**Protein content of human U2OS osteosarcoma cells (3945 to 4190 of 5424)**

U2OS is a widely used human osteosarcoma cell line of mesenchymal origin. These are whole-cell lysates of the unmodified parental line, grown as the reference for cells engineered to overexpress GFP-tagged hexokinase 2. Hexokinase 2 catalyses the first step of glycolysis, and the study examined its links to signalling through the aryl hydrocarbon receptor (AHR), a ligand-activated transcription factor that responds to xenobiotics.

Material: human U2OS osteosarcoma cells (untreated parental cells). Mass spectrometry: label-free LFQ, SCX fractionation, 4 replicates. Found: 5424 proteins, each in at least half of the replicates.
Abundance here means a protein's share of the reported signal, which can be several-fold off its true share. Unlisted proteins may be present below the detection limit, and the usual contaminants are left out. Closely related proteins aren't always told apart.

rank,gene name,protein name,share (ppm),detected in
3945,IGSF3,Immunoglobulin superfamily member 3,8.4,4/4
3946,PLD3,5'-3' exonuclease PLD3,8.4,4/4
3947,PIGU,GPI-anchor transamidase component PIGU,8.4,4/4
3948,FECH,"Ferrochelatase, mitochondrial",8.4,4/4
3949,KEAP1,Kelch-like ECH-associated protein 1,8.4,4/4
3950,ARHGAP5,Rho GTPase-activating protein 5,8.4,4/4
3951,NAF1,H/ACA ribonucleoprotein complex non-core subunit NAF1,8.4,4/4
3952,NFXL1,NF-X1-type zinc finger protein NFXL1,8.4,4/4
3953,RXRB,Retinoic acid receptor RXR-beta,8.4,4/4
3954,AIF1L,Allograft inflammatory factor 1-like,8.4,4/4
3955,KHDC4,KH homology domain-containing protein 4,8.4,3/4
3956,NOP9,Nucleolar protein 9,8.4,4/4
3957,MRPS18A,Large ribosomal subunit protein mL66,8.3,4/4
3958,RAB11FIP5,Rab11 family-interacting protein 5,8.3,4/4
3959,STAMBPL1,AMSH-like protease,8.3,4/4
3960,FIS1,Mitochondrial fission 1 protein,8.3,4/4
3961,GNAO1,Guanine nucleotide-binding protein G(o) subunit alpha,8.3,4/4
3962,CEP250,Centrosome-associated protein CEP250,8.3,4/4
3963,PATJ,InaD-like protein,8.3,4/4
3964,CTDP1,RNA polymerase II subunit A C-terminal domain phosphatase,8.3,4/4
3965,MED31,Mediator of RNA polymerase II transcription subunit 31,8.3,4/4
3966,RIOK1,Serine/threonine-protein kinase RIO1,8.3,4/4
3967,POLR1F,DNA-directed RNA polymerase I subunit RPA43,8.3,4/4
3968,APTX,Aprataxin,8.3,4/4
3969,BRD3,Bromodomain-containing protein 3,8.3,4/4
3970,SLC7A1,High affinity cationic amino acid transporter 1,8.3,4/4
3971,TGFB2,Transforming growth factor beta-2 proprotein,8.3,4/4
3972,TANGO6,Transport and Golgi organization protein 6 homolog,8.2,4/4
3973,UBE2H,Ubiquitin-conjugating enzyme E2 H,8.2,4/4
3974,ZNFX1,NFX1-type zinc finger-containing protein 1,8.2,4/4
3975,CPNE2,Copine-2,8.2,4/4
3976,ASMTL,Probable bifunctional dTTP/UTP pyrophosphatase/methyltransferase protein,8.2,4/4
3977,STX16,Syntaxin-16,8.2,4/4
3978,TAF9,Transcription initiation factor TFIID subunit 9,8.2,4/4
3979,CDK5,Cyclin-dependent kinase 5,8.2,4/4
3980,GLE1,mRNA export factor GLE1,8.2,4/4
3981,PCGF6,Polycomb group RING finger protein 6,8.2,4/4
3982,TMED4,Transmembrane emp24 domain-containing protein 4,8.2,4/4
3983,CYTH3,Cytohesin-3,8.2,4/4
3984,TTC38,Tetratricopeptide repeat protein 38,8.2,4/4
3985,GOLPH3L,Golgi phosphoprotein 3-like,8.1,4/4
3986,PCF11,Pre-mRNA cleavage complex 2 protein Pcf11,8.1,4/4
3987,MICU2,"Calcium uptake protein 2, mitochondrial",8.1,4/4
3988,ARHGEF40,Rho guanine nucleotide exchange factor 40,8.1,4/4
3989,UBL5,Ubiquitin-like protein 5,8.1,2/4
3990,RAB43,Ras-related protein Rab-43,8.1,4/4
3991,BRCC3,Lys-63-specific deubiquitinase BRCC36,8.1,4/4
3992,TAOK3,Serine/threonine-protein kinase TAO3,8.1,4/4
3993,SHKBP1,SH3KBP1-binding protein 1,8.1,3/4
3994,PRRC2B,Protein PRRC2B,8.1,4/4
3995,ERF,ETS domain-containing transcription factor ERF,8.1,4/4
3996,TENT4B,Terminal nucleotidyltransferase 4B,8.1,4/4
3997,ZMAT2,Zinc finger matrin-type protein 2,8.1,4/4
3998,STK38,Serine/threonine-protein kinase 38,8,4/4
3999,RAB22A,Ras-related protein Rab-22A,8,4/4
4000,MED20,Mediator of RNA polymerase II transcription subunit 20,8,4/4
4001,TRADD,Tumor necrosis factor receptor type 1-associated DEATH domain protein,8,3/4
4002,NEK9,Serine/threonine-protein kinase Nek9,8,4/4
4003,DBT,"Lipoamide acyltransferase component of branched-chain alpha-keto acid dehydrogenase complex, mitochondrial",8,4/4
4004,GSTM3,Glutathione S-transferase Mu 3,8,4/4
4005,MADD,MAP kinase-activating death domain protein,8,4/4
4006,LRCH3,DISP complex protein LRCH3,8,4/4
4007,NCOR1,Nuclear receptor corepressor 1,8,3/4
4008,VKORC1L1,Vitamin K epoxide reductase complex subunit 1-like protein 1,8,4/4
4009,MYO5A,Unconventional myosin-Va,8,4/4
4010,POLR2I,DNA-directed RNA polymerase II subunit RPB9,8,4/4
4011,MORC2,ATPase MORC2,8,4/4
4012,HELZ,Probable helicase with zinc finger domain,8,4/4
4013,C9orf78,Splicing factor C9orf78,8,4/4
4014,ALG5,Dolichyl-phosphate beta-glucosyltransferase,8,4/4
4015,PMF1,Polyamine-modulated factor 1,7.9,4/4
4016,CHMP3,Charged multivesicular body protein 3,7.9,4/4
4017,HDGFL3,Hepatoma-derived growth factor-related protein 3,7.9,4/4
4018,BRD8,Bromodomain-containing protein 8,7.9,4/4
4019,ELP6,Elongator complex protein 6,7.9,4/4
4020,POLR3D,DNA-directed RNA polymerase III subunit RPC4,7.9,4/4
4021,PAXBP1,PAX3- and PAX7-binding protein 1,7.9,4/4
4022,FADD,FAS-associated death domain protein,7.9,4/4
4023,GNAI1,Guanine nucleotide-binding protein G(i) subunit alpha-1,7.9,4/4
4024,VGF,Neurosecretory protein VGF,7.9,3/4
4025,KANSL3,KAT8 regulatory NSL complex subunit 3,7.9,4/4
4026,ZCCHC3,Zinc finger CCHC domain-containing protein 3,7.9,4/4
4027,PTGFRN,Prostaglandin F2 receptor negative regulator,7.9,4/4
4028,GPN3,GPN-loop GTPase 3,7.9,4/4
4029,MRPL2,Large ribosomal subunit protein uL2m,7.9,4/4
4030,TCF25,Ribosome quality control complex subunit TCF25,7.9,4/4
4031,BORCS5,BLOC-1-related complex subunit 5,7.9,4/4
4032,CIAO2A,Cytosolic iron-sulfur assembly component 2A,7.9,4/4
4033,TONSL,Tonsoku-like protein,7.8,4/4
4034,CALCOCO1,Calcium-binding and coiled-coil domain-containing protein 1,7.8,3/4
4035,POGLUT2,Protein O-glucosyltransferase 2,7.8,4/4
4036,NUMB,Protein numb homolog,7.8,4/4
4037,FBLN1,Fibulin-1,7.8,4/4
4038,SP140L,Nuclear body protein SP140-like protein,7.8,4/4
4039,PSMG4,Proteasome assembly chaperone 4,7.8,4/4
4040,TRABD,TraB domain-containing protein,7.8,3/4
4041,TAP1,Antigen peptide transporter 1,7.8,4/4
4042,RAPGEF6,Rap guanine nucleotide exchange factor 6,7.8,3/4
4043,CIZ1,Cip1-interacting zinc finger protein,7.8,4/4
4044,RANBP10,Ran-binding protein 10,7.8,3/4
4045,TARBP2,RISC-loading complex subunit TARBP2,7.8,3/4
4046,GSTCD,Glutathione S-transferase C-terminal domain-containing protein,7.8,4/4
4047,MTCL1,Microtubule cross-linking factor 1,7.8,4/4
4048,ID1,DNA-binding protein inhibitor ID-1,7.8,3/4
4049,MIA2,Melanoma inhibitory activity protein 2,7.8,4/4
4050,PSMB9,Proteasome subunit beta type-9,7.7,4/4
4051,CDCA3,Cell division cycle-associated protein 3,7.7,4/4
4052,KIFAP3,Kinesin-associated protein 3,7.7,4/4
4053,CCDC32,Coiled-coil domain-containing protein 32,7.7,3/4
4054,SAMD4B,Protein Smaug homolog 2,7.7,4/4
4055,COL5A1,Collagen alpha-1(V) chain,7.7,4/4
4056,CCNH,Cyclin-H,7.7,4/4
4057,GTPBP10,GTP-binding protein 10,7.7,4/4
4058,OXR1,Oxidation resistance protein 1,7.7,4/4
4059,GOSR1,Golgi SNAP receptor complex member 1,7.7,4/4
4060,CLSPN,Claspin,7.7,4/4
4061,UTP11,Probable U3 small nucleolar RNA-associated protein 11,7.7,4/4
4062,USP42,Ubiquitin carboxyl-terminal hydrolase 42,7.7,4/4
4063,NR2C2AP,Nuclear receptor 2C2-associated protein,7.7,4/4
4064,GEMIN6,Gem-associated protein 6,7.7,4/4
4065,CANT1,Soluble calcium-activated nucleotidase 1,7.7,4/4
4066,TCEAL4,Transcription elongation factor A protein-like 4,7.7,3/4
4067,TFCP2,Alpha-globin transcription factor CP2,7.7,4/4
4068,TBC1D2,TBC1 domain family member 2A,7.7,4/4
4069,MVB12A,Multivesicular body subunit 12A,7.6,4/4
4070,NOL3,Nucleolar protein 3,7.6,4/4
4071,ACBD5,Acyl-CoA-binding domain-containing protein 5,7.6,3/4
4072,SLC12A4,Solute carrier family 12 member 4,7.6,4/4
4073,EPN2,Epsin-2,7.6,4/4
4074,APOO,MICOS complex subunit MIC26,7.6,4/4
4075,TMF1,TATA element modulatory factor,7.6,4/4
4076,SRSF4,Serine/arginine-rich splicing factor 4,7.6,4/4
4077,CASP4,Caspase-4,7.6,3/4
4078,MYADM,Myeloid-associated differentiation marker,7.6,4/4
4079,DTL,Denticleless protein homolog,7.6,4/4
4080,UBASH3B,Ubiquitin-associated and SH3 domain-containing protein B,7.6,4/4
4081,AIDA,"Axin interactor, dorsalization-associated protein",7.5,4/4
4082,ISG15,Ubiquitin-like protein ISG15,7.5,4/4
4083,KYAT3,Kynurenine--oxoglutarate transaminase 3,7.5,4/4
4084,TRAPPC8,Trafficking protein particle complex subunit 8,7.5,3/4
4085,QTRT2,Queuine tRNA-ribosyltransferase accessory subunit 2,7.5,3/4
4086,OTUD4,OTU domain-containing protein 4,7.5,3/4
4087,METTL26,Methyltransferase-like 26,7.5,4/4
4088,DLGAP4,Disks large-associated protein 4,7.5,4/4
4089,OAS3,2'-5'-oligoadenylate synthase 3,7.5,4/4
4090,TIMM21,Mitochondrial import inner membrane translocase subunit Tim21,7.5,4/4
4091,KATNA1,Katanin p60 ATPase-containing subunit A1,7.5,4/4
4092,SLC5A6,Sodium-dependent multivitamin transporter,7.5,4/4
4093,EPHB4,Ephrin type-B receptor 4,7.5,4/4
4094,ABAT,"4-aminobutyrate aminotransferase, mitochondrial",7.5,4/4
4095,PHF10,PHD finger protein 10,7.5,4/4
4096,TMBIM1,Protein lifeguard 3,7.4,3/4
4097,NAA35,"N-alpha-acetyltransferase 35, NatC auxiliary subunit",7.4,4/4
4098,OXSM,"3-oxoacyl-[acyl-carrier-protein] synthase, mitochondrial",7.4,4/4
4099,C1orf50,Uncharacterized protein C1orf50,7.4,4/4
4100,MCRS1,Microspherule protein 1,7.4,2/4
4101,LNPEP,Leucyl-cystinyl aminopeptidase,7.4,4/4
4102,CARS2,"Probable cysteine--tRNA ligase, mitochondrial",7.4,2/4
4103,PTCD1,"Pentatricopeptide repeat-containing protein 1, mitochondrial",7.4,4/4
4104,BCAR1,Breast cancer anti-estrogen resistance protein 1,7.4,4/4
4105,GNB1L,Guanine nucleotide-binding protein subunit beta-like protein 1,7.4,4/4
4106,VPS50,Syndetin,7.4,4/4
4107,MASTL,Serine/threonine-protein kinase greatwall,7.4,4/4
4108,CEP135,Centrosomal protein of 135 kDa,7.4,4/4
4109,ZC3H8,Zinc finger CCCH domain-containing protein 8,7.4,4/4
4110,MED14,Mediator of RNA polymerase II transcription subunit 14,7.4,4/4
4111,TMEM87A,Transmembrane protein 87A,7.4,4/4
4112,TARS3,"Threonine--tRNA ligase 2, cytoplasmic",7.4,4/4
4113,RRP8,Ribosomal RNA-processing protein 8,7.3,4/4
4114,GEMIN7,Gem-associated protein 7,7.3,2/4
4115,FPGS,"Folylpolyglutamate synthase, mitochondrial",7.3,4/4
4116,SRCAP,Helicase SRCAP,7.3,4/4
4117,IRF2BP1,Interferon regulatory factor 2-binding protein 1,7.3,4/4
4118,ITSN2,Intersectin-2,7.3,4/4
4119,PSMG2,Proteasome assembly chaperone 2,7.3,4/4
4120,GABPA,GA-binding protein alpha chain,7.3,3/4
4121,AKAP17A,A-kinase anchor protein 17A,7.3,3/4
4122,POLRMT,"DNA-directed RNA polymerase, mitochondrial",7.3,4/4
4123,NUDT16,U8 snoRNA-decapping enzyme,7.3,3/4
4124,GAN,Gigaxonin,7.3,4/4
4125,GIT1,ARF GTPase-activating protein GIT1,7.3,4/4
4126,CD276,CD276 antigen,7.3,4/4
4127,COG3,Conserved oligomeric Golgi complex subunit 3,7.2,4/4
4128,SMAD3,Mothers against decapentaplegic homolog 3,7.2,4/4
4129,TBP/TBPL2,TATA-box-binding protein,7.2,3/4
4130,RASA4/RASA4B,Ras GTPase-activating protein 4,7.2,3/4
4131,KIDINS220,Kinase D-interacting substrate of 220 kDa,7.2,4/4
4132,RABGGTA,Geranylgeranyl transferase type-2 subunit alpha,7.2,4/4
4133,PPP2R5A,Serine/threonine-protein phosphatase 2A 56 kDa regulatory subunit alpha isoform,7.2,3/4
4134,CSDC2,Cold shock domain-containing protein C2,7.2,4/4
4135,DPYSL4,Dihydropyrimidinase-related protein 4,7.2,4/4
4136,GTF2H4,General transcription factor IIH subunit 4,7.2,4/4
4137,MED1,Mediator of RNA polymerase II transcription subunit 1,7.2,4/4
4138,USP48,Ubiquitin carboxyl-terminal hydrolase 48,7.2,4/4
4139,MBD2,Methyl-CpG-binding domain protein 2,7.2,4/4
4140,MRPS25,Small ribosomal subunit protein mS25,7.2,4/4
4141,FAM83D,Protein FAM83D,7.1,4/4
4142,TSEN54,tRNA-splicing endonuclease subunit Sen54,7.1,4/4
4143,WAC,WW domain-containing adapter protein with coiled-coil,7.1,4/4
4144,SURF2,Surfeit locus protein 2,7.1,3/4
4145,SIPA1L1,Signal-induced proliferation-associated 1-like protein 1,7.1,4/4
4146,EPM2AIP1,EPM2A-interacting protein 1,7.1,4/4
4147,ASCC1,Activating signal cointegrator 1 complex subunit 1,7.1,4/4
4148,CMC1,COX assembly mitochondrial protein homolog,7.1,3/4
4149,SPOUT1,28S rRNA (uridine-N(3))-methyltransferase,7.1,4/4
4150,THAP12,52 kDa repressor of the inhibitor of the protein kinase,7.1,4/4
4151,MTCH1,Mitochondrial carrier homolog 1,7.1,4/4
4152,ATF7IP,Activating transcription factor 7-interacting protein 1,7.1,4/4
4153,CTSL,Procathepsin L,7.1,4/4
4154,TSC22D2,TSC22 domain family protein 2,7.1,4/4
4155,UNC119B,Protein unc-119 homolog B,7.1,4/4
4156,PHF20L1,PHD finger protein 20-like protein 1,7.1,4/4
4157,NDUFA7,NADH dehydrogenase [ubiquinone] 1 alpha subcomplex subunit 7,7,4/4
4158,MALSU1,Mitochondrial assembly of ribosomal large subunit protein 1,7,4/4
4159,RECQL4,ATP-dependent DNA helicase Q4,7,3/4
4160,STEEP1,STING ER exit protein,7,4/4
4161,NTAQ1,Protein N-terminal glutamine amidohydrolase,7,4/4
4162,NUDT3,Diphosphoinositol polyphosphate phosphohydrolase 1,7,4/4
4163,E2F4,Transcription factor E2F4,7,4/4
4164,TMEM115,Transmembrane protein 115,7,4/4
4165,WDR4,tRNA (guanine-N(7)-)-methyltransferase non-catalytic subunit WDR4,7,4/4
4166,ELMO2,Engulfment and cell motility protein 2,7,4/4
4167,JMJD7/PLA2G4B,Bifunctional peptidase and (3S)-lysyl hydroxylase JMJD7,7,3/4
4168,RWDD1,RWD domain-containing protein 1,7,4/4
4169,HS2ST1,Heparan sulfate 2-O-sulfotransferase 1,7,4/4
4170,ACSL1,Long-chain-fatty-acid--CoA ligase 1,7,4/4
4171,EMC10,ER membrane protein complex subunit 10,7,4/4
4172,BCAT2,"Branched-chain-amino-acid aminotransferase, mitochondrial",7,4/4
4173,VPS11,Vacuolar protein sorting-associated protein 11 homolog,7,4/4
4174,ZFYVE16,Zinc finger FYVE domain-containing protein 16,7,4/4
4175,KGD4,Alpha-ketoglutarate dehydrogenase component 4,7,4/4
4176,KIAA1671,Uncharacterized protein KIAA1671,6.9,4/4
4177,GPT2,Alanine aminotransferase 2,6.9,4/4
4178,PANK3,Pantothenate kinase 3,6.9,4/4
4179,SYNGR1,Synaptogyrin-1,6.9,4/4
4180,PCCB,"Propionyl-CoA carboxylase beta chain, mitochondrial",6.9,4/4
4181,ABHD12,Lysophosphatidylserine lipase ABHD12,6.9,4/4
4182,DCP1A,mRNA-decapping enzyme 1A,6.9,4/4
4183,EML3,Echinoderm microtubule-associated protein-like 3,6.9,3/4
4184,BRAP,BRCA1-associated protein,6.9,4/4
4185,TNIP1,TNFAIP3-interacting protein 1,6.9,4/4
4186,KIRREL1,Kin of IRRE-like protein 1,6.9,4/4
4187,TAF7,Transcription initiation factor TFIID subunit 7,6.9,4/4
4188,LRBA,Lipopolysaccharide-responsive and beige-like anchor protein,6.9,4/4
4189,OVCA2,Esterase OVCA2,6.8,4/4
4190,RIPK1,Receptor-interacting serine/threonine-protein kinase 1,6.8,4/4